# PPFIBP2 – Liprin-beta-2, Homo sapiens

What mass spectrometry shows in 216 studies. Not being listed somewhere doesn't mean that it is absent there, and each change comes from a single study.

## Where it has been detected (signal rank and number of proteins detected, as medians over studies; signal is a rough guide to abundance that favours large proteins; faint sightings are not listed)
- iPSC-derived retinal pigment epithelium	rank 420 of 7600 (1 study)
- skin organoid epidermis	rank 680 of 7100 (1 study)
- hESC-derived organoids	rank 980 of 7200 (1 study)
- retinal pigment epithelium	rank 1300 of 7100 (1 study)
- JeKo-1 cells	rank 1400 of 5500 (1 study)
- RC-K8 cells	rank 1800 of 7800 (1 study)
- UPMM3 cells	rank 1200 of 3200 (1 study)
- aortic smooth muscle cells	rank 1600 of 5300 (1 study)
- articular chondrocytes	rank 1900 of 7200 (1 study)
- Huh7 cells (Homo sapiens with Severe acute respiratory syndrome coronavirus 2)	rank 1500 of 4200 (1 study)
- brain organoids (Homo sapiens with Oropouche virus)	rank 1700 of 5200 (1 study)
- lentoid bodies	rank 2300 of 8700 (1 study)
- mature monocyte-derived dendritic cells (Homo sapiens with human herpesvirus 1)	rank 1600 of 3800 (1 study)
- Ramos cells	rank 1900 of 5500 (4 studies, 1700 to 2500)
- colon organoids	rank 2300 of 7500 (1 study)
- A549 cells (Homo sapiens with Simian adenovirus Y25 with Severe acute respiratory syndrome coronavirus 2)	rank 2100 of 6400 (1 study)
- anterior lens capsule	rank 2000 of 5500 (1 study)
- NB4 cells	rank 1700 of 3800 (1 study)
- enteroids	rank 2200 of 6300 (1 study)
- DLD-1 cells	rank 2200 of 6600 (5 studies, 1500 to 5500)
- kidney	rank 2200 of 6400 (1 study)
- MEL202 R625G-DEG cells	rank 2500 of 7900 (1 study)
- esophagus	rank 1900 of 4700 (2 studies, 1700 to 2200)
- gingival fibroblasts (Homo sapiens with Human alphaherpesvirus 1)	rank 2100 of 5200 (1 study)
- UPMM2 cells	rank 1600 of 3000 (1 study)
- BeWo b30 cells	rank 1900 of 4000 (1 study)
- SK-MEL-28 cells	rank 3000 of 11000 (1 study)
- organotypic epidermis	rank 2400 of 6700 (1 study)
- mature monocyte-derived dendritic cells	rank 1800 of 3800 (1 study)
- mature monocyte-derived dendritic cells (Homo sapiens with human herpesvirus 2)	rank 1800 of 3800 (1 study)
- MDA-MB-468 cells	rank 3100 of 11000 (1 study)
- GP2d cells	rank 2400 of 6700 (1 study)
- trophectoderm-like cells	rank 2800 of 8600 (1 study)
- monocyte-derived mature dendritic cells (Homo sapiens with Human alphaherpesvirus 1)	rank 1900 of 3900 (1 study)
- monocyte-derived mature dendritic cells	rank 1900 of 3900 (1 study)
- breast tumor	rank 2200 of 4900 (1 study)
- LS180 cells	rank 3300 of 11000 (1 study)
- ACH-3P cells	rank 1600 of 2600 (1 study)
- epidermis	rank 1600 of 2600 (1 study)
- glioblastoma	rank 2800 of 8300 (2 studies, 1500 to 4200)
- monocyte-derived mature dendritic cells (Homo sapiens with Human alphaherpesvirus 2)	rank 2000 of 3900 (1 study)
- HT-29 cells	rank 3100 of 9100 (3 studies, 2300 to 4500)
- prostate tumor orthograft (Homo sapiens with Mus musculus)	rank 1700 of 2700 (1 study)
- BT-20 cells	rank 3000 of 8100 (1 study)
- BT-474 cells	rank 2600 of 6100 (3 studies, 1900 to 3200)
- tonsil	rank 2400 of 5000 (1 study)
- iPSC-derived microglia	rank 2800 of 6700 (2 studies, 1600 to 3900)
- induced hepatocytes	rank 2600 of 5900 (1 study)
- jejunal enteroids	rank 2800 of 6700 (1 study)
- Caco-2 cells	rank 2600 of 5700 (4 studies, 410 to 3700)
- UPMD2 cells	rank 2000 of 3200 (1 study)
- kidney tubules	rank 2500 of 5000 (1 study)
- prostate cancer organoids	rank 3000 of 7100 (1 study)
- HaCaT cells	rank 3400 of 9000 (2 studies, 2800 to 4000)
- NCI-H929 cells	rank 3300 of 8500 (1 study)
- liver spheroids	rank 2800 of 5900 (1 study)
- monocyte-derived macrophages	rank 2800 of 5700 (3 studies, 1700 to 3900)
- KCNR cells	rank 3500 of 8700 (1 study)
- kidney tubulointerstitium	rank 3100 of 6800 (1 study)
- transplanted colon organoids	rank 2600 of 4700 (1 study)
- D283 Med cells	rank 3700 of 9600 (1 study)
- hCMEC/D3 cells	rank 2200 of 3200 (1 study)
- HCCLM3 cells	rank 3000 of 5800 (1 study)
- patient-derived tumoroids	rank 3200 of 6600 (1 study)
- bone marrow plasma cells	rank 2800 of 4900 (2 studies, 1400 to 4100)
- LNCaP cells	rank 3100 of 6300 (5 studies, 2100 to 4200)
- THP-1 cells	rank 3200 of 6400 (3 studies, 2700 to 4900)
- MRC-5 cells	rank 3000 of 5900 (1 study)
- tumor	rank 3100 of 6200 (1 study)
- liver	rank 3000 of 5600 (9 studies, middle half 2000 to 3600)
- intestinal epithelial cell monolayers	rank 3000 of 5500 (1 study)
- MRC-5 cells (Homo sapiens with Simian adenovirus Y25 with Severe acute respiratory syndrome coronavirus 2)	rank 3100 of 5900 (1 study)
- AsPC-1 cells	rank 3300 of 6700 (1 study)
- LS1034 cells	rank 3600 of 7900 (1 study)
- stratum corneum	rank 2400 of 3500 (1 study)
- A549-ACE2 cells	rank 3300 of 6300 (1 study)
- iPSC-derived macrophages	rank 3600 of 7200 (2 studies, 3300 to 3900)
- MCF10A cells	rank 3700 of 7800 (2 studies, 3200 to 4300)
- macrophages	rank 2600 of 3900 (1 study)
- cancer cell lines	rank 3500 of 6900 (2 studies, 3100 to 4000)
- colorectal cancer organoids	rank 3400 of 6300 (2 studies, 2800 to 4000)
- embryoid bodies	rank 4000 of 8900 (1 study)
- cancer-associated fibroblasts	rank 3400 of 6400 (1 study)
- intestinal organoid monolayers (Homo sapiens with microbial community)	rank 3400 of 6300 (1 study)
- TT cells	rank 3900 of 8100 (1 study)
- MDA-MB-231 cells	rank 4200 of 9400 (1 study)
- A549-ACE2 cells (Homo sapiens with Severe acute respiratory syndrome coronavirus 2)	rank 3500 of 6300 (1 study)
- hepatocytes	rank 3200 of 5200 (2 studies, 2800 to 3500)
- bone marrow mesenchymal stromal cells	rank 3400 of 5800 (1 study)
- HEK293T cells	rank 4200 of 9000 (2 studies)
- iPSC-derived cardiomyocytes	rank 4100 of 8600 (2 studies, 3100 to 5100)
- dermal fibroblasts	rank 3800 of 7100 (2 studies, 2900 to 4600)
- T2 cells	rank 3100 of 4700 (1 study)
- induced pluripotent stem cells	rank 4000 of 7800 (2 studies, 3200 to 4800)
- synovial membrane	rank 3800 of 7000 (1 study)
- Huh7 cells	rank 4600 of 9800 (3 studies, 3500 to 5000)
- colon goblet cells	rank 3800 of 6800 (1 study)
- A549-hACE2 cells	rank 3900 of 6700 (1 study)
- urothelial cells (Homo sapiens with BK polyomavirus)	rank 4100 of 7500 (1 study)
- mesangial cells	rank 3900 of 6800 (1 study)
- germinal vesicle oocytes	rank 3700 of 6000 (1 study)
- HepG2 cells	rank 4200 of 7800 (9 studies, middle half 3300 to 4600)
- OCI-Ly1 cells	rank 4300 of 7900 (1 study)
- Hs 578T cells	rank 3500 of 5500 (1 study)
- VL-17A cells	rank 3700 of 6100 (1 study)
- SW1463 cells	rank 4500 of 8600 (1 study)
- lung	rank 4200 of 7800 (2 studies, 2600 to 5900)
- breast	rank 4100 of 7300 (1 study)
- melanoma	rank 3800 of 6100 (2 studies, 2700 to 4800)
- vertebra bone marrow	rank 3600 of 5400 (1 study)
- urothelial cells	rank 4200 of 7500 (1 study)
- craniopharyngioma	rank 3500 of 5300 (1 study)
- HFFF-TERT fibroblasts (Homo sapiens with Human betaherpesvirus 5)	rank 3800 of 6200 (1 study)
- Caco-2 cells (Homo sapiens with Severe acute respiratory syndrome coronavirus 2)	rank 3600 of 5200 (3 studies, 3000 to 3800)
- A549-hACE2 cells (Homo sapiens with Severe acute respiratory syndrome coronavirus 2)	rank 4000 of 6700 (1 study)
- A549 cells	rank 4200 of 7400 (12 studies, middle half 3600 to 4600)
- Calu-3 cells	rank 4300 of 7400 (2 studies, 4200 to 4400)
- jejunal enterocytes	rank 3900 of 6200 (1 study)
- colorectal tumor	rank 4500 of 8000 (2 studies, 3500 to 5400)
- Calu-3 cells (Homo sapiens with Severe acute respiratory syndrome coronavirus 2)	rank 4300 of 7500 (2 studies, 4300 to 4400)
- VCaP cells	rank 4200 of 7100 (1 study)
- HAP1 cells	rank 4300 of 7600 (5 studies, 2700 to 6000)
- white matter	rank 4200 of 6900 (1 study)
- Panc-1 cells	rank 4200 of 6800 (4 studies, 2400 to 5300)
- cultured cancer cells	rank 4700 of 8300 (1 study)
- HMy2.C1R cells	rank 4600 of 7700 (1 study)
- HEK293 cells	rank 5400 of 11000 (1 study)
- jejunal mucosa	rank 4200 of 6400 (1 study)
- 1321N1 cells	rank 5600 of 11000 (1 study)
- 2-cell embryo	rank 4200 of 6100 (1 study)
- synovial fibroblasts	rank 4200 of 6000 (1 study)
- metastatic pancreatic ductal adenocarcinoma tumor	rank 4500 of 7000 (1 study)
- NCI-H660 cells	rank 5300 of 9500 (1 study)
- kidney cortex	rank 4300 of 6200 (1 study)
- SK-MEL-2 cells	rank 4900 of 8000 (1 study)
- fibroblasts	rank 4700 of 7300 (1 study)
- fibroblasts (Homo sapiens with Murine respirovirus)	rank 4700 of 7300 (1 study)
- JJN-3 cells	rank 5100 of 8400 (1 study)
- MM.1S cells	rank 5000 of 8300 (1 study)
- SH-SY5Y cells	rank 5200 of 8700 (5 studies, 3700 to 6400)
- MFM223 and MDA-MB-231 cells	rank 4600 of 6900 (1 study)
- HFFF-TERT fibroblasts (Homo sapiens with human cytomegalovirus)	rank 4800 of 7300 (1 study)
- ovarian tumor	rank 4900 of 7300 (1 study)
- head and neck squamous cell carcinoma tumor	rank 5500 of 9200 (1 study)
- THP-1 macrophages (Homo sapiens with Vaccinia virus)	rank 4900 of 7200 (1 study)
- MIA PaCa-2 cells	rank 4800 of 7000 (1 study)
- THP-1 macrophages	rank 4900 of 7100 (1 study)
- embryonic stem cells	rank 5500 of 8900 (1 study)
- foreskin fibroblasts	rank 5700 of 8800 (1 study)
- Mast97 cells	rank 5700 of 8700 (1 study)
- mammary xenograft tumor (Homo sapiens with Mus musculus)	rank 5600 of 8100 (1 study)
- prostate cancer cells	rank 6200 of 9600 (1 study)
- IMR-90 cells	rank 6000 of 8800 (1 study)
- HCT116 cells	rank 6900 of 11000 (1 study)
- Merkel cell carcinoma xenograft tumor (Homo sapiens with Mus musculus)	rank 7200 of 11000 (1 study)

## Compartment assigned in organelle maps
- cytosol	NCI-H727 cells, HEK293 cells
- cytosol, including cytoskeleton	HCC827 cells
- ribosome and other large protein complexes	A549 cells
- ribosome and protein complexes	A549 cells

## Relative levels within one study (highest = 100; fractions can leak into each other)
- SK-BR-3 cells 100, LCC2 cells 75, HCC70 cells 43, HCC1569 cells 40, down to BT-549 cells 29
- HCC1419 cells 100, CAL-51 cells 61, T47D cells 30, HCC1143 cells 29, down to MDA-MB-157 cells 18
- embryoid bodies 100, foreskin fibroblasts 45, embryonic stem cells 44
- G-361 cells 100, RPMI-7951 cells 93, SK-MEL-1 cells 89, A375 cells 74, down to SK-MEL-3 cells 40
- COG-LL-356h cells 100, TANOUE cells 96, CCRF-SB cells 85, MN-60 cells 74, down to TMD5 cells 5
- TT cells 100, SU.86.86 cells 5
- HuH-6 cells 100, Hep3B cells 31, HepG2 cells 30, SNU-387 cells 29, down to HLF cells 6
- AsPC-1 cells 100, PANC-1 cells 54, SW1990 cells 3
- Huh-6 cells 100, Hep3B cells 31, HepG2 cells 30, SNU-387 cells 29, down to HLF cells 6

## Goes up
- triple-negative breast tumor vs matched adjacent non-tumor tissue, in surgically resected breast tissue from patients with triple-negative breast cancer: 1.6× (n=9)
- embryoid body differentiation vs undifferentiated stem cells, in embryoid bodies differentiated from human HS980 embryonic stem cells vs human HS980 embryonic stem cells: 2.1× (n=3)
- HNF4A DNA-binding domain deletion vs wild type, at day 9, in hepatic progenitor cells (day 9 of differentiation) derived from human embryonic stem cells: 1.5× (n=4)
- DMAG-17 (3 days) vs untreated, in proliferative early-passage human IMR90 lung fibroblasts: 2.8× (n=3)
- induced hepatocytes vs iPSCs, both control, in induced hepatocytes differentiated from human iPSCs in culture vs human induced pluripotent stem cells: 7.2× (n=5)
- day 17 of differentiation vs day 0, in human induced pluripotent stem cells differentiated into keratinocytes in culture: 2.2× (n=5)
- day 4 of differentiation vs day 0 iPSCs, in human Ff-I01 iPSCs differentiated into hepatocyte-like cells in 2D culture: 3.4× (n=2)
- day 7 of differentiation vs day 0 iPSCs, in human Ff-I01 iPSCs differentiated into hepatocyte-like cells in 2D culture: 3.1× (n=3)
- day 9 of differentiation vs day 0 iPSCs, in human Ff-I01 iPSCs differentiated into hepatocyte-like cells in 2D culture: 4× (n=3)
- day 11 of differentiation vs day 0 iPSCs, in human Ff-I01 iPSCs differentiated into hepatocyte-like cells in 2D culture: 4.3× (n=3); this study has 3 more such comparisons
- chromophobe renal cell carcinoma tumour vs adjacent healthy kidney tissue, in adjacent non-tumour kidney tissue from patients with chromophobe renal cell carcinoma: quantified only in chRCC tumour (n=10)
- LNCaP prostate cancer cells vs benign RWPE-1 cells, both in MEM, in human LNCaP prostate cancer cells vs human RWPE-1 benign prostate epithelial cells: 2.1× (n=3)
- 10 nM R1881 vs ethanol vehicle, in human LNCaP cells grown in charcoal-stripped serum medium: 2.9× (n=3)
- STARD7 shRNA knockdown vs control shRNA, in human MCF7 breast cancer cells: quantified only in STARD7 knockdown (n=3)
- long-term estrogen-deprived (LTED) vs parental, both serum-starved and unstimulated, in human MCF7 breast cancer cells: 2.4× (n=3)
- tamoxifen-resistant (TAMR) vs parental, both serum-starved and unstimulated, in human MCF7 breast cancer cells: 2× (n=3)
- long-term estrogen-deprived (LTED) cells in their own estrogen-free medium vs parental cells in normal medium, in human MCF7 breast cancer cells: 2.9× (n=3)
- tamoxifen-resistant (TAMR) cells with 4-hydroxytamoxifen vs parental cells in normal medium, in human MCF7 breast cancer cells: 2.3× (n=3)
- long-term estrogen deprivation vs parental regular medium, in human MCF7 breast cancer cells: 2.2× (n=3)
- dexamethasone plus spironolactone 10 µM vs solvent control, in human MM1.S multiple myeloma cells: 1.7× (n=4)
- IFN-γ (24 h) vs no IFN-γ, both with PTP4A1 siRNA, in human NCI-H1944 lung adenocarcinoma cells: 1.4× (n=3)
- IFN-γ (48 h) vs no IFN-γ, both with PTP4A1 siRNA, in human NCI-H1944 lung adenocarcinoma cells: 1.4× (n=3)
- EL133 vs DMSO, in human U2OS cells: 1.6× (n=4)

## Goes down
- prototypic OROV BeAn infection vs mock, in brain organoids derived from human induced pluripotent stem cells: 1.9× (n=3)
- colorectal cancer vs adenoma, in colorectal carcinoma tissue vs colorectal adenoma tissue: 1.5× (n=30)
- FBL knockdown vs scrambled control, 96 h, in cultured human cells: 1.4× (n=3)
- rosiglitazone vs solvent control, in adipocytes differentiated in culture from stromal vascular fraction cells of human subcutaneous adipose tissue: 1.8× (n=7)
- PNPLA3-I148M vs wild-type PNPLA3, both treated with oleic acid for 16 h, in human Hep3B hepatoma cells with endogenous PNPLA3 (HiBiT-tagged): 1.3× (n=8)
- MERS-CoV infection (24 h) vs mock, in human Huh7 hepatoma cells: 1.3× (n=3)
- day 1 vs day 0 of neuronal differentiation, in H9 human embryonic stem cells differentiating into induced neurons by NGN2 induction: 1.3× (n=2)
- day 2 vs day 0 of neuronal differentiation, in H9 human embryonic stem cells differentiating into induced neurons by NGN2 induction: 1.7× (n=2)
- day 4 vs day 0 of neuronal differentiation, in H9 human embryonic stem cells differentiating into induced neurons by NGN2 induction: 2.3× (n=2)
- day 6 vs day 0 of neuronal differentiation, in H9 human embryonic stem cells differentiating into induced neurons by NGN2 induction: 2.8× (n=2); this study has 3 more such comparisons
- day 7 of neuronal induction vs undifferentiated iPSCs, in human iPSC-derived cells carrying doxycycline-inducible NGN2, cultured feeder-free: quantified only in iPSC (n=3)
- day 14 of neuronal induction vs undifferentiated iPSCs, in human iPSC-derived cells carrying doxycycline-inducible NGN2, cultured feeder-free: quantified only in iPSC (n=3)
- iPSC 201B7 vs parental dermal fibroblasts, in human induced pluripotent stem cells 201B7 vs human dermal fibroblasts HDF1388 in culture: 2.5× (n=3)
- passage 0 vs day 17 of differentiation, in human induced pluripotent stem cells differentiated into keratinocytes in culture: 3.3× (n=5)
- day 3 of neuronal differentiation vs undifferentiated iPSCs, in human KOLF2.1J iPSCs differentiated into neurons in culture: 2.8× (n=5)
- day 10 of neuronal differentiation vs undifferentiated iPSCs, in human KOLF2.1J iPSCs differentiated into neurons in culture: 150× (n=5)
- day 21 of neuronal differentiation vs undifferentiated iPSCs, in human KOLF2.1J iPSCs differentiated into neurons in culture: 3.9× (n=5)
- basal-out suspension culture vs Matrigel culture, both in differentiation medium for 6 days, in human jejunal enteroids derived from adult stem cells: 2.8× (n=4)
- chronic BRAF-inhibitor resistant vs parental, both DMSO-treated, in human K029A melanoma cells: 19× (n=3)
- CAF-induced MDSC vs immature dendritic cells, in monocyte-derived myeloid cells from healthy human blood donors: 3.3× (n=3)
- PC3 prostate cancer cells vs benign RWPE-1 cells, both in MEM, in human PC3 prostate cancer cells vs human RWPE-1 benign prostate epithelial cells: quantified only in RWPE-1 MEM (n=3)
- signet ring carcinoma cells vs non-cancerous epithelial cells, in laser-microdissected cells from formalin-fixed prostate tissue of a patient with signet ring cell carcinoma: 2.2× (n=3)
- 12 h after enzymatic dissociation vs undissociated monolayer, in human induced pluripotent stem cell-derived retinal pigment epithelium monolayers: 1.3× (n=3)
- 48 h after enzymatic dissociation vs undissociated monolayer, in human induced pluripotent stem cell-derived retinal pigment epithelium monolayers: 1.8× (n=3)
- differentiated vs undifferentiated, wild type, in human SH-SY5Y neuroblastoma cells: 2.6× (n=3)
- 10-fold excess cysteine vs complete medium (24 h), in human SKBR3 cells: 1.5× (n=3)
- reconditioning with whole blood vs decellularized, in tissue-engineered human veins: 1.9× (n=15)

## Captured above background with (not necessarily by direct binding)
- CD9-TurboID vs cytosolic TurboID, 60 min biotin, in streptavidin pull-downs of biotinylated proteins from CD9-knockout human A549 lung epithelial cells: 9× (n=3)
- CD9-TurboID vs cytosolic TurboID, 240 min biotin, in streptavidin pull-downs of biotinylated proteins from CD9-knockout human A549 lung epithelial cells: quantified only in CD9 uninfected 240 min (n=3)
- StcE E447D pull-down vs unenriched lysate, in StcE E447D mucin pull-downs from human Capan-2 pancreatic cancer cell lysate vs human Capan-2 pancreatic cancer cell lysate: 28× (n=3)
- TYK2-TurboID vs TurboID-GFP-NES, no IFN-α2, in streptavidin pull-downs of biotinylated proteins from human MRC-5/hTERT lung fibroblasts expressing TurboID fusions: quantified only in TYK2 0 min (n=3)
- TYK2-TurboID vs TurboID-GFP-NES, both with IFN-α2 for 120 min, in streptavidin pull-downs of biotinylated proteins from human MRC-5/hTERT lung fibroblasts expressing TurboID fusions: quantified only in TYK2 120 min (n=3)
- BirA-KINDLIN3 vs wild type, both with biotin, in streptavidin pull-downs from human NB4 promyelocytic leukemia cells differentiated with ATRA for 7 days: quantified only in BirA-KINDLIN3 + biotin (n=3)
- StcE E447D pull-down vs unenriched lysate, in StcE E447D mucin pull-downs from human OVCAR-3 ovarian cancer cell lysate vs human OVCAR-3 ovarian cancer cell lysate: 11× (n=3)

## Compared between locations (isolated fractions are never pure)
- nucleus vs cytosol, resting cells, in Homo sapiens CD4+ T cells: 2.1× lower (n=3)
- membrane/organelle fraction vs cytosol, resting cells, in Homo sapiens CD4+ T cells: 2.2× lower (n=3)
- HepG2 cells vs PH5CH hepatocytes, in Homo sapiens: 2.8× higher (n=3)
- liver sinusoidal endothelial cells vs hepatocytes, in Homo sapiens: quantified only in Hepatocytes (n=3)
- ductal organoids vs exocrine tissue, in Homo sapiens: quantified only in Ductal organoids (n=2)

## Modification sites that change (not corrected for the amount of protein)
- S324 phosphorylation (Q8ND30): 10% serum (10 min) vs untreated, in human BT-474 cells: 5× lower (n=4)
- S324 phosphorylation (Q8ND30): 10% serum (10 min) vs untreated, in human DLD-1 cells: 5.4× lower (n=4)
- S329 phosphorylation (Q8ND30): RICTOR shRNA vs scrambled shRNA, both not irradiated, in human ACHN kidney cancer cells with RICTOR shRNA vs human ACHN kidney cancer cells with scrambled shRNA: 3.1× higher (n=4)
- S329 phosphorylation (Q8ND30): RICTOR shRNA vs scrambled shRNA, both after ionizing irradiation, in human ACHN kidney cancer cells with RICTOR shRNA vs human ACHN kidney cancer cells with scrambled shRNA: 2.7× higher (n=4)
- S329 phosphorylation (Q8ND30): 30 min anti-IgM stimulation vs unstimulated, both with DMSO solvent, in human BL-2 Burkitt lymphoma cells: 2.8× higher (n=2)
- S329 phosphorylation (Q8ND30): 10% serum (10 min) vs untreated, in human cardiac myocytes (HCM) in culture: 1.7× higher (n=4)
- S329 phosphorylation (Q8ND30): 10% serum (10 min) vs untreated, in human DLD-1 cells: 2.8× higher (n=4)
- S329 phosphorylation (Q8ND30): 10% serum (10 min) vs untreated, in human HaCaT cells: 2.1× higher (n=4)
- S329 phosphorylation (Q8ND30): 10% serum (10 min) vs untreated, in human ML-1 cells: 2.9× higher (n=4)
- S329 phosphorylation (Q8ND30): cisplatin for 24 h vs untreated, V5-CT45 cells, in human OVCAR5 ovarian cancer cells: 1.8× lower (n=4)
- S329 phosphorylation (Q8ND30): SCF (8 min) vs untreated, in human skin-derived mast cells cultured from skin: 6.3× higher (n=3)
- S329 phosphorylation (Q8ND30): SCF (30 min) vs untreated, in human skin-derived mast cells cultured from skin: 7.2× higher (n=3)
- S329 phosphorylation (Q8ND30): SCF (8 min) vs untreated, in human skin-derived mast cells cultured from foreskin tissue: 6.3× higher (n=3)
- S329 phosphorylation (Q8ND30): SCF (30 min) vs untreated, in human skin-derived mast cells cultured from foreskin tissue: 7.2× higher (n=3)
- S363 phosphorylation (Q8ND30): 10% serum (10 min) vs untreated, in human DLD-1 cells: 1.7× higher (n=4)
- S363 phosphorylation (Q8ND30): differentiated adipocytes (solvent) vs preadipocytes, in differentiated human SGBS adipocytes at day 12 vs human SGBS preadipocytes: 1.6× higher (n=4)
- S385 phosphorylation (Q8ND30): 10% serum (10 min) vs untreated, in human DLD-1 cells: 2.8× higher (n=4)
- S387 phosphorylation (Q8ND30): 10% serum (10 min) vs untreated, in human cardiac myocytes (HCM) in culture: 2.1× lower (n=4)
- S387 phosphorylation (Q8ND30): MRTX1257 (24 h) vs DMSO, in human NCI-H358 lung cancer cells: 1.4× higher (n=4)
- S387 phosphorylation (Q8ND30): long-term estrogen-deprived (LTED) vs parental, both serum-starved and unstimulated, in human MCF7 breast cancer cells: 2.5× higher (n=3)
- S387 phosphorylation (Q8ND30): 10% serum (10 min) vs untreated, in human ML-1 cells: 1.6× lower (n=4)
- S387 phosphorylation (Q8ND30): MRTX1257 (24 h) vs DMSO, in human SW837 colorectal cancer cells: 1.5× higher (n=4)
- S414 phosphorylation (Q8ND30): 10% serum (10 min) vs untreated, in human cardiac myocytes (HCM) in culture: 21× lower (n=4)
- S414 phosphorylation (Q8ND30): 10% serum (10 min) vs untreated, in human DLD-1 cells: 3× lower (n=4)
- S414 phosphorylation (Q8ND30): 10% serum (10 min) vs untreated, in human HaCaT cells: 6.6× lower (n=4)
- S414 phosphorylation (Q8ND30): 4 days vs 0 min of differentiation, in human pluripotent stem cells differentiating into cerebral organoids: 2.5× lower (n=4)
- S414 phosphorylation (Q8ND30): 8 days vs 0 min of differentiation, in human pluripotent stem cells differentiating into cerebral organoids: 3× lower (n=4)
- S441 phosphorylation (Q8ND30): 30 min anti-IgM stimulation vs unstimulated, both with DMSO solvent, in human BL-2 Burkitt lymphoma cells: 1.9× higher (n=2)
- S454 phosphorylation (Q8ND30): 10% serum (10 min) vs untreated, in human DLD-1 cells: 3.2× lower (n=4)
- S512 phosphorylation (Q8ND30): 2 µM rosiglitazone vs solvent control, in differentiated human SGBS adipocytes at day 12: 3.3× higher (n=4)
- S799 phosphorylation (Q8ND30): 10% serum (10 min) vs untreated, in human BT-474 cells: 1.7× lower (n=4)
- S799 phosphorylation (Q8ND30): 10% serum (10 min) vs untreated, in human cardiac myocytes (HCM) in culture: 13× lower (n=4)
- T424 phosphorylation (Q8ND30): 10% serum (10 min) vs untreated, in human DLD-1 cells: 4.6× lower (n=4)
- T490 phosphorylation (Q8ND30): 10% serum (10 min) vs untreated, in human BT-474 cells: 3.3× higher (n=4)